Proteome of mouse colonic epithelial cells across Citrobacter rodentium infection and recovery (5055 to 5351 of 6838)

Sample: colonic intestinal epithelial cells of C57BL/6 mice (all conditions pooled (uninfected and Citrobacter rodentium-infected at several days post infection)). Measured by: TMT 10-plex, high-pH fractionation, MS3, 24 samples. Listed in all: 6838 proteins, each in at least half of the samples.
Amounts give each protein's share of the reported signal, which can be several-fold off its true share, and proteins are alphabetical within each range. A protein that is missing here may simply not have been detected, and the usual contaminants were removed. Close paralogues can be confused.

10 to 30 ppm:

| gene | protein name |
| --- | --- |
| Abcd4 | Lysosomal cobalamin transporter ABCD4 |
| Ace2 | Angiotensin-converting enzyme 2 |
| Acot4 | Peroxisomal succinyl-coenzyme A thioesterase |
| Adam15 | Disintegrin and metalloproteinase domain-containing protein 15 |
| Agap1 | Arf-GAP with GTPase, ANK repeat and PH domain-containing protein 1 |
| Alg3 | Dol-P-Man:Man(5)GlcNAc(2)-PP-Dol alpha-1,3-mannosyltransferase |
| Alg6 | Dolichyl pyrophosphate Man9GlcNAc2 alpha-1,3-glucosyltransferase |
| Alkbh7 | Alpha-ketoglutarate-dependent dioxygenase alkB homolog 7, mitochondrial |
| Alox15 | Polyunsaturated fatty acid lipoxygenase ALOX15 |
| Amfr | E3 ubiquitin-protein ligase AMFR |
| Ampd2 | AMP deaminase 2 |
| Ankrd46 | Ankyrin repeat domain-containing protein 46 |
| Ano6 | Anoctamin-6 |
| Aplf | Aprataxin and PNK-like factor |
| Apobec1 | C->U-editing enzyme APOBEC-1 |
| Arg1 | Arginase-1 |
| Armt1 | Damage-control phosphatase ARMT1 |
| Asf1a | Histone chaperone ASF1A |
| Atp11c | Phospholipid-transporting ATPase 11C |
| Atxn7l3b | Ataxin-7-like protein 3B |
| Aurkaip1 | Small ribosomal subunit protein mS38 |
| Bacc1 | BPTF-associated chromatin complex component 1 |
| Bag2 | BAG family molecular chaperone regulator 2 |
| Baiap2l2 | BAR/IMD domain-containing adapter protein 2-like 2 |
| Bcl7c | B-cell CLL/lymphoma 7 protein family member C |
| Bet1 | BET1 homolog |
| Bin2 | Bridging integrator 2 |
| Bloc1s5 | Biogenesis of lysosome-related organelles complex 1 subunit 5 |
| Brap | BRCA1-associated protein |
| Bud13 | BUD13 homolog |
| Cachd1 | VWFA and cache domain-containing protein 1 |
| Capn7 | Calpain-7 |
| Cavin3 | Caveolae-associated protein 3 |
| Ccdc43 | Coiled-coil domain-containing protein 43 |
| Ccnl1 | Cyclin-L1 |
| Cenpc | Centromere protein C |
| Cfl2 | Cofilin-2 |
| Chlsn | Cholesin |
| Chmp7 | Charged multivesicular body protein 7 |
| Cldn23 | Claudin-23 |
| Clock | Circadian locomoter output cycles protein kaput |
| Cnksr3 | Connector enhancer of kinase suppressor of ras 3 |
| Coa8 | Cytochrome c oxidase assembly factor 8 |
| Col1a1 | Collagen alpha-1(I) chain |
| Col3a1 | Collagen alpha-1(III) chain |
| Commd5 | COMM domain-containing protein 5 |
| Cpa3 | Mast cell carboxypeptidase A |
| Crip2 | Cysteine-rich protein 2 |
| Cryzl1 | Quinone oxidoreductase-like protein 1 |
| Ctu2 | Cytoplasmic tRNA 2-thiolation protein 2 |
| Cyp27a1 | Sterol 26-hydroxylase, mitochondrial |
| Dapk2 | Death-associated protein kinase 2 |
| Dclk1 | Serine/threonine-protein kinase DCLK1 |
| Ddx52 | Probable ATP-dependent RNA helicase DDX52 |
| Defa20 | Alpha-defensin 20 |
| Dennd3 | DENN domain-containing protein 3 |
| Dlg2 | Disks large homolog 2 |
| Dmac1 | Distal membrane-arm assembly complex protein 1 |
| Dnajc24 | DnaJ homolog subfamily C member 24 |
| Dnajc4 | DnaJ homolog subfamily C member 4 |
| Dock11 | Dedicator of cytokinesis protein 11 |
| Dtd1 | D-aminoacyl-tRNA deacylase 1 |
| Dtd2 | D-aminoacyl-tRNA deacylase 2 |
| Dym | Dymeclin |
| Dyrk1a | Dual specificity tyrosine-phosphorylation-regulated kinase 1A |
| Echdc3 | Enoyl-CoA hydratase domain-containing protein 3, mitochondrial |
| Eef1akmt1 | EEF1A lysine methyltransferase 1 |
| Eef1akmt2 | EEF1A lysine methyltransferase 2 |
| Elp4 | Elongator complex protein 4 |
| Eno2 | Gamma-enolase |
| Etfrf1 | Electron transfer flavoprotein regulatory factor 1 |
| Exosc2 | Exosome complex component RRP4 |
| F3 | Tissue factor |
| Fam174b | Membrane protein FAM174B |
| Fam193a | Protein FAM193A |
| Fas | Tumor necrosis factor receptor superfamily member 6 |
| Fbxo22 | F-box only protein 22 |
| Fbxo6 | F-box only protein 6 |
| Fhip2a | FHF complex subunit HOOK interacting protein 2A |
| Fkbp1a | Peptidyl-prolyl cis-trans isomerase FKBP1A |
| Flnc | Filamin-C |
| Fmc1 | Protein FMC1 homolog |
| Focad | Focadhesin |
| Foxa1 | Hepatocyte nuclear factor 3-alpha |
| Foxp4 | Forkhead box protein P4 |
| Fzd5 | Frizzled-5 |
| G6pc3 | Glucose-6-phosphatase 3 |
| Gabpb2 | GA-binding protein subunit beta-2 |
| Gba2 | Non-lysosomal glucosylceramidase |
| Gc | Vitamin D-binding protein |
| Get4 | Golgi to ER traffic protein 4 homolog |
| Gga3 | ADP-ribosylation factor-binding protein GGA3 |
| Git2 | ARF GTPase-activating protein GIT2 |
| Glrx2 | Glutaredoxin-2, mitochondrial |
| Gng2 | Guanine nucleotide-binding protein G(I)/G(S)/G(O) subunit gamma-2 |
| Gpat4 | Glycerol-3-phosphate acyltransferase 4 |
| Gtf2h5 | General transcription factor IIH subunit 5 |
| Gtpbp10 | GTP-binding protein 10 |
| Gtpbp3 | 5-taurinomethyluridine-[tRNA] synthase subunit GTPB3, mitochondrial |
| Gyg1 | Glycogenin-1 |
| Gzmb | Granzyme B(G,H) |
| Hacl1 | 2-hydroxyacyl-CoA lyase 1 |
| Hax1 | HCLS1-associated protein X-1 |
| Heatr5a | HEAT repeat-containing protein 5A |
| Hells | Lymphocyte-specific helicase |
| Herpud1 | Homocysteine-responsive endoplasmic reticulum-resident ubiquitin-like domain member 1 protein |
| Hrg | Histidine-rich glycoprotein |
| Hspa2 | Heat shock-related 70 kDa protein 2 |
| Iap | IgE-binding protein |
| Ica1 | Islet cell autoantigen 1 |
| Ier3ip1 | Immediate early response 3-interacting protein 1 |
| Ift20 | Intraflagellar transport protein 20 homolog |
| Ift22 | Intraflagellar transport protein 22 homolog |
| Ighg1 | Ig gamma-1 chain C region, membrane-bound form |
| Il18 | Interleukin-18 |
| Ing2 | Inhibitor of growth protein 2 |
| Ints6l | Integrator complex subunit 6-like |
| Ints8 | Integrator complex subunit 8 |
| Ireb2 | Iron-responsive element-binding protein 2 |
| Irs2 | Insulin receptor substrate 2 |
| Itga1 | Integrin alpha-1 |
| Kat6a | Histone acetyltransferase KAT6A |
| Kat7 | Histone acetyltransferase KAT7 |
| Katnb1 | Katanin p80 WD40 repeat-containing subunit B1 |
| Kctd10 | BTB/POZ domain-containing adapter for CUL3-mediated RhoA degradation protein 3 |
| Kyat1 | Kynurenine--oxoglutarate transaminase 1 |
| Lamtor2 | Ragulator complex protein LAMTOR2 |
| Lgr4 | Leucine-rich repeat-containing G-protein coupled receptor 4 |
| Lmf2 | Lipase maturation factor 2 |
| Lpcat1 | Lysophosphatidylcholine acyltransferase 1 |
| Lyz1 | Lysozyme C-1 |
| Mad2l1 | Mitotic spindle assembly checkpoint protein MAD2A |
| Maea | E3 ubiquitin-protein transferase MAEA |
| Map3k2 | Mitogen-activated protein kinase kinase kinase 2 |
| Mau2 | MAU2 chromatid cohesion factor homolog |
| Mcf2l | Guanine nucleotide exchange factor DBS |
| Mea1 | Male-enhanced antigen 1 |
| Med19 | Mediator of RNA polymerase II transcription subunit 19 |
| Med20 | Mediator of RNA polymerase II transcription subunit 20 |
| Mgll | Monoglyceride lipase |
| Mllt10 | Protein AF-10 |
| Mllt3 | Protein AF-9 |
| Mlxip | MLX-interacting protein |
| Mpv17 | Mitochondrial inner membrane protein Mpv17 |
| Mrpl33 | Large ribosomal subunit protein bL33m |
| Mrpl35 | Large ribosomal subunit protein bL35m |
| Mrs2 | Magnesium transporter MRS2 homolog, mitochondrial |
| Mtap | S-methyl-5'-thioadenosine phosphorylase |
| Mto1 | 5-taurinomethyluridine-[tRNA] synthase subunit MTO1, mitochondrial |
| Myadm | Myeloid-associated differentiation marker |
| Myorg | Myogenesis-regulating glycosidase |
| Naa38 | N-alpha-acetyltransferase 38, NatC auxiliary subunit |
| Ncapg2 | Condensin-2 complex subunit G2 |
| Ncbp2 | Nuclear cap-binding protein subunit 2 |
| Ncf1 | Neutrophil cytosol factor 1 |
| Nf1 | Neurofibromin |
| Nipal3 | NIPA-like protein 3 |
| Nisch | Nischarin |
| Nmd3 | 60S ribosomal export protein NMD3 |
| Nol11 | Nucleolar protein 11 |
| Nol7 | U3 small nucleolar RNA-associated protein NOL7 |
| Npm3 | Nucleoplasmin-3 |
| Nr2f6 | Nuclear receptor subfamily 2 group F member 6 |
| Nras | GTPase NRas |
| Nrbf2 | Nuclear receptor-binding factor 2 |
| Nsd2 | Histone-lysine N-methyltransferase NSD2 |
| Nt5dc3 | 5'-nucleotidase domain-containing protein 3 |
| Nubp2 | Cytosolic Fe-S cluster assembly factor NUBP2 |
| Nudt7 | Peroxisomal coenzyme A diphosphatase NUDT7 |
| Nus1 | Dehydrodolichyl diphosphate synthase complex subunit Nus1 |
| P10404 | MLV-related proviral Env polyprotein |
| Pacs1 | Phosphofurin acidic cluster sorting protein 1 |
| Pctp | Phosphatidylcholine transfer protein |
| Pdzk1 | Na(+)/H(+) exchange regulatory cofactor NHE-RF3 |
| Pea15 | Astrocytic phosphoprotein PEA-15 |
| Pfkm | ATP-dependent 6-phosphofructokinase, muscle type |
| Pick1 | PRKCA-binding protein |
| Pign | GPI ethanolamine phosphate transferase 1 |
| Pip4p2 | Type 2 phosphatidylinositol 4,5-bisphosphate 4-phosphatase |
| Pip5k1b | Phosphatidylinositol 4-phosphate 5-kinase type-1 beta |
| Pla2g12a | Group XIIA secretory phospholipase A2 |
| Plek2 | Pleckstrin-2 |
| Pllp | Plasmolipin |
| Poglut2 | Protein O-glucosyltransferase 2 |
| Ppt2 | Lysosomal thioesterase PPT2 |
| Prr15 | Proline-rich protein 15 |
| Prss2 | Anionic trypsin-2 |
| Ptk7 | Inactive tyrosine-protein kinase 7 |
| Ptn | Pleiotrophin |
| Ptrh1 | Probable peptidyl-tRNA hydrolase |
| Pwp1 | Periodic tryptophan protein 1 homolog |
| Pyurf | Protein preY, mitochondrial |
| Q8C3W1 | Uncharacterized protein C1orf198 homolog |
| Q9CYS6 | Uncharacterized protein C2orf72 homolog |
| Rabggtb | Geranylgeranyl transferase type-2 subunit beta |
| Ralgps2 | Ras-specific guanine nucleotide-releasing factor RalGPS2 |
| Ramac | RNA guanine-N7 methyltransferase activating subunit |
| Rb1cc1 | RB1-inducible coiled-coil protein 1 |
| Rbks | Ribokinase |
| Rbmx | RNA-binding motif protein, X chromosome |
| Rbp2 | Retinol-binding protein 2 |
| Reg3g | Regenerating islet-derived protein 3-gamma |
| Rela | Transcription factor p65 |
| Retnlb | Resistin-like beta |
| Rhbdf2 | Inactive rhomboid protein 2 |
| Rhod | Rho-related GTP-binding protein RhoD |
| Riox1 | Ribosomal oxygenase 1 |
| Rmdn2 | Regulator of microtubule dynamics protein 2 |
| Rnaseh2a | Ribonuclease H2 subunit A |
| Rnf126 | E3 ubiquitin-protein ligase RNF126 |
| Rnf214 | RING finger protein 214 |
| Rngtt | mRNA-capping enzyme |
| Rpl7l1 | Large ribosomal subunit protein uL30-like 1 |
| Rpp30 | Ribonuclease P protein subunit p30 |
| Rpp40 | Ribonuclease P protein subunit p40 |
| Rraga | Ras-related GTP-binding protein A |
| Rrp8 | Ribosomal RNA-processing protein 8 |
| Rsbn1 | Lysine-specific demethylase 9 |
| Rubcn | Run domain Beclin-1-interacting and cysteine-rich domain-containing protein |
| Rundc1 | RUN domain-containing protein 1 |
| Samd4b | Protein Smaug homolog 2 |
| Senp1 | Sentrin-specific protease 1 |
| Septin6 | Septin-6 |
| Serinc5 | Serine incorporator 5 |
| Setdb1 | Histone-lysine N-methyltransferase SETDB1 |
| Sft2d2 | Vesicle transport protein SFT2B |
| Sgpp1 | Sphingosine-1-phosphate phosphatase 1 |
| Sidt2 | SID1 transmembrane family member 2 |
| Slc20a1 | Sodium-dependent phosphate transporter 1 |
| Slc25a16 | Solute carrier family 25 member 16 |
| Slc39a9 | Zinc transporter ZIP9 |
| Slc4a10 | Sodium-driven chloride bicarbonate exchanger |
| Slfn9 | Schlafen family member 9 |
| Smad2 | Mothers against decapentaplegic homolog 2 |
| Smc6 | Structural maintenance of chromosomes protein 6 |
| Smim14 | Small integral membrane protein 14 |
| Smn1 | Survival motor neuron protein |
| Smug1 | Single-strand selective monofunctional uracil DNA glycosylase |
| Snapin | SNARE-associated protein Snapin |
| Sntb2 | Beta-2-syntrophin |
| Snx15 | Sorting nexin-15 |
| Sp3 | Transcription factor Sp3 |
| Spin1 | Spindlin-1 |
| Spout1 | 28S rRNA (uridine-N(3))-methyltransferase |
| Srgap2 | SLIT-ROBO Rho GTPase-activating protein 2 |
| Stap2 | Signal-transducing adaptor protein 2 |
| Stxbp5 | Syntaxin-binding protein 5 |
| Styk1 | Tyrosine-protein kinase STYK1 |
| Svil | Supervillin |
| Syne1 | Nesprin-1 |
| Szrd1 | SUZ RNA-binding domain-containing |
| Taok1 | Serine/threonine-protein kinase TAO1 |
| Tbc1d20 | TBC1 domain family member 20 |
| Tbrg1 | Transforming growth factor beta regulator 1 |
| Tecpr1 | Tectonin beta-propeller repeat-containing protein 1 |
| Thap4 | Peroxynitrite isomerase THAP4 |
| Thnsl1 | Threonine synthase-like 1 |
| Tle4 | Transducin-like enhancer protein 4 |
| Tlk1 | Serine/threonine-protein kinase tousled-like 1 |
| Tmem106b | Transmembrane protein 106B |
| Tmem115 | Transmembrane protein 115 |
| Tmem245 | Transmembrane protein 245 |
| Tmem62 | Transmembrane protein 62 |
| Tmem79 | Transmembrane protein 79 |
| Tnfaip3 | Tumor necrosis factor alpha-induced protein 3 |
| Tomm40l | Mitochondrial import receptor subunit TOM40B |
| Tpx2 | Targeting protein for Xklp2 |
| Tra2a | Transformer-2 protein homolog alpha |
| Trappc2 | Trafficking protein particle complex subunit 2 |
| Trim12a | Tripartite motif-containing protein 12A |
| Trim34a | E3 ubiquitin-protein ligase TRIM34A |
| Trim41 | E3 ubiquitin-protein ligase TRIM41 |
| Tsc1 | Hamartin |
| Ttc19 | Tetratricopeptide repeat protein 19, mitochondrial |
| Ttc9c | Tetratricopeptide repeat protein 9C |
| Tubgcp3 | Gamma-tubulin complex component 3 |
| Tut4 | Terminal uridylyltransferase 4 |
| Txndc15 | Thioredoxin domain-containing protein 15 |
| Ubxn7 | UBX domain-containing protein 7 |
| Uevld | Ubiquitin-conjugating enzyme E2 variant 3 |
| Ufm1 | Ubiquitin-fold modifier 1 |
| Uqcc4 | Ubiquinol-cytochrome c reductase complex assembly factor 4 |
| Uros | Uroporphyrinogen-III synthase |
| Usf1 | Upstream stimulatory factor 1 |
| Vamp3 | Vesicle-associated membrane protein 3 |
| Vav1 | Proto-oncogene vav |
| Vps16 | Vacuolar protein sorting-associated protein 16 homolog |
| Vps41 | Vacuolar protein sorting-associated protein 41 homolog |
| Washc4 | WASH complex subunit 4 |
| Wdr37 | WD repeat-containing protein 37 |
| Xxylt1 | Xyloside xylosyltransferase 1 |
| Zc2hc1a | Zinc finger C2HC domain-containing protein 1A |
| Zcchc9 | Zinc finger CCHC domain-containing protein 9 |
| Zdhhc17 | Palmitoyltransferase ZDHHC17 |
| Zfand3 | AN1-type zinc finger protein 3 |
| Zfx | Zinc finger X-chromosomal protein |
| Zwint | Outer kinetochore KNL1 complex subunit ZWINT |